## Aspartate--tRNA ligase, cytoplasmic (DARS1), Oryctolagus cuniculus

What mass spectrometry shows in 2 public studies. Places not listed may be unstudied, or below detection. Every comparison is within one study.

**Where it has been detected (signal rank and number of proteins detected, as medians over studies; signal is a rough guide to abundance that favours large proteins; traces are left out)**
heart left ventricle [no. 670 of 4300 (1 study)]
liver (Oryctolagus cuniculus with Rabbit haemorrhagic disease virus) [no. 580 of 1200 (1 study)]
liver [no. 710 of 1100 (1 study)]